Title: Jcad (Junctional cadherin 5 associated) in Rattus norvegicus

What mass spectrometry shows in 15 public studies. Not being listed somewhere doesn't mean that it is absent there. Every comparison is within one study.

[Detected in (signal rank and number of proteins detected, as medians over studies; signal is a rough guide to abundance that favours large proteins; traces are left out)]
lung  #2300 of 7600 (2 studies, 1800 to 2800)
primitive heart tube  #2600 of 7100 (1 study)
heart  #2700 of 6500 (2 studies, 1900 to 3400)
nucleus accumbens  #3000 of 5900 (2 studies, 2600 to 3300)
heart primordium  #3600 of 7200 (1 study)
bone marrow mesenchymal stromal cells  #4000 of 7300 (1 study)
glomerulus  #3800 of 6200 (1 study)
hippocampus  #4500 of 8500 (2 studies, 3400 to 5600)
frontal cortex  #4400 of 6700 (1 study)

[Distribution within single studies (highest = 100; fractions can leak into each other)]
lung 100, kidney 19, testis 16

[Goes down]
MCAO with 14 days reperfusion vs sham — right cerebral cortex of adult rats — 2x (n=4)

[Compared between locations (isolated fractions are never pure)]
nucleus vs total lysate — Rattus norvegicus INS-1E cells — 9.4x higher (n=3)
lung vs kidney — Rattus norvegicus — 4.9x higher (n=4)

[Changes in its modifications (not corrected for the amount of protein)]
S1256 and/or S1259 phosphorylation (F1M6T3): DNP vs untreated — differentiated rat L6 myotubes — 3x lower (n=4)